Title: Paracoccidioides brasiliensis Elongation factor 1-gamma (PADG_06265)

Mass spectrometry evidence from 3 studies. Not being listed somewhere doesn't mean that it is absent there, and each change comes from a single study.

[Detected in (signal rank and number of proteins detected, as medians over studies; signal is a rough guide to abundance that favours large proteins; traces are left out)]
- cultured cells [#26 of 1000 (2 studies, 22 to 30)]
- yeast cells [#47 of 1200 (1 study)]

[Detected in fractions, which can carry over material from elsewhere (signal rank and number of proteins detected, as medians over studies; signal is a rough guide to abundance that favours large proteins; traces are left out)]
- cultured cells, extracellular vesicles [#45 of 660 (1 study)]